## AYR1 NADPH-dependent 1-acyldihydroxyacetone phosphate reductase, Saccharomyces cerevisiae [P40471]

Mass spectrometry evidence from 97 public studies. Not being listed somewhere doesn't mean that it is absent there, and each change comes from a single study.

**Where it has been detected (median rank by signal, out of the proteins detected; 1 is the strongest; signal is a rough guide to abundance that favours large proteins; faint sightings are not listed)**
- meiotic cells | #650 of 2600 (1 study)
- colonies | #670 of 2500 (1 study)
- cultured cells | #890 of 3100 (78 studies, middle half 640 to 1200)

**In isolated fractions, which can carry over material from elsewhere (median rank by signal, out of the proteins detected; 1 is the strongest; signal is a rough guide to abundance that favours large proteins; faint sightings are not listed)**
- cultured cells, ER membranes, Rtn1 immunoisolation | #100 of 1600 (1 study)
- cultured cells, vacuolar membrane | #140 of 2600 (1 study)
- cultured cells, ER membranes, Elo3 immunoisolation | #170 of 2100 (1 study)
- cultured cells, mitochondria | #300 of 2600 (7 studies, 180 to 800)
- cultured cells, vacuoles | #270 of 1200 (3 studies, 120 to 300)
- cultured cells, carbonate-washed membranes | #450 of 2900 (1 study)
- cultured cells, nucleus | #630 of 3400 (1 study)
- cultured cells, 1,000 g pellet | #700 of 3900 (1 study)
- cultured cells, 3,000 g pellet | #710 of 3900 (1 study)
- cultured cells, 6,000 g pellet | #740 of 4000 (1 study)
- cultured cells, crude membranes | #700 of 3500 (1 study)
- cultured cells, insoluble fraction | #760 of 3200 (2 studies, 630 to 890)
- cultured cells, 12,000 g pellet | #830 of 3600 (1 study)

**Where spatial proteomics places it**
- endoplasmic reticulum | yeast cells

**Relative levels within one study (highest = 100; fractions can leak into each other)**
- fractions of cultured cells: ER membranes, Rtn1 immunoisolation 100, carbonate-washed membranes 16, crude membranes 10, whole 5
- fractions of cultured cells: 3,000 g pellet 100, 1,000 g pellet 95, 6,000 g pellet 82, 12,000 g pellet 53, down to 24,000 g pellet 36

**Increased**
- tunicamycin (4 h) vs untreated, in wild-type Saccharomyces cerevisiae cells grown in SCD medium: 1.6× (n=4)
- 37 °C for 30 min vs 25 °C, in soluble fraction of Saccharomyces cerevisiae cultures: 1.9× (n=6)
- nitrogen limitation (C/N 50) vs carbon limitation, in Saccharomyces cerevisiae chemostat cultures at dilution rate 0.2 per hour: 1.3× (n=2)
- 37 °C for 60 min vs 25 °C, wild type, in Saccharomyces cerevisiae cells: 1.8× (n=3)
- PAN3 deletion vs wild type, in Saccharomyces cerevisiae cells: 1.6× (n=4)
- ethanol vs glucose as carbon source, wild type, in Saccharomyces cerevisiae cells: 2.3× (n=4)

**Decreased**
- two-compartment scale-down system with glucose gradients vs single well-mixed chemostat, in glucose-limited chemostat cultures of Saccharomyces cerevisiae CEN.PK113-7D: 1.6× (n=18)
- Hsf1 depletion with Msn2/Msn4 deletion vs wild type, at 37 °C for 60 min, in Saccharomyces cerevisiae cells: 1.9× (n=3)
- Hsf1 depletion with Msn2/Msn4 deletion vs control strain, at 37 °C for 30 min, in Saccharomyces cerevisiae anchor-away strain cells: 1.8× (n=3)
- UPF3 deletion vs wild type, in Saccharomyces cerevisiae cells: 1.6× (n=4)
- desiccated and rehydrated soluble fraction vs total lysate, in clarified lysate of Saccharomyces cerevisiae BY4742 cells from log-phase culture: 2.7× (n=3)

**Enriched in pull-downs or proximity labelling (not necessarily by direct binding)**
- ALFA-tagged Lcb1 lacking transmembrane helix 1 pull-down vs untagged control pull-down, in anti-ALFA pull-downs from Saccharomyces cerevisiae cells: 4.1× (n=3)
- intermembrane space APEX vs no APEX, wild type, in streptavidin pull-downs of biotinylated proteins from isolated mitochondria of Saccharomyces cerevisiae: quantified only in WT IMS-APEX (n=4)

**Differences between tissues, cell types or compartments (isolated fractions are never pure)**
- Elo3-isolated ER membranes vs whole cell lysate, in Saccharomyces cerevisiae cells expressing Elo3 bait grown in SCD complete medium: 5.5× higher (n=3)
- Rtn1-isolated ER membranes vs whole cell lysate, in Saccharomyces cerevisiae cells expressing Rtn1 bait grown in SCD complete medium: 5.1× higher (n=3)